# C4B63_2g294 peptidylprolyl isomerase in Trypanosoma cruzi [Q6V7K6]

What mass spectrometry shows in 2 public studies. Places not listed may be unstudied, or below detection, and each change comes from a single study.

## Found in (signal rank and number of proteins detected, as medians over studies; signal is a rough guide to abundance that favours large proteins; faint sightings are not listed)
• cultured cells (Trypanosoma cruzi with Rattus norvegicus)  no. 71 of 3100 (1 study)
• trypomastigotes  no. 290 of 2300 (1 study)
• cultured cells  no. 350 of 3200 (1 study)

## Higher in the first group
• Trypanosoma cruzi Sylvio X10 metacyclic trypomastigotes purified from culture vs Trypanosoma cruzi Sylvio X10 epimastigotes from axenic culture | metacyclic trypomastigotes vs epimastigotes | 1.4-fold (n=4)
• Trypanosoma cruzi Sylvio X10 amastigotes purified from infected H9-C2 cardiomyocyte cultures vs Trypanosoma cruzi Sylvio X10 epimastigotes from axenic culture | amastigotes vs epimastigotes | 2.6-fold (n=4)
• Trypanosoma cruzi Sylvio X10 cell culture-derived trypomastigotes from infected H9-C2 cardiomyocyte cultures vs Trypanosoma cruzi Sylvio X10 epimastigotes from axenic culture | cell-derived trypomastigotes vs epimastigotes | 2.6-fold (n=4)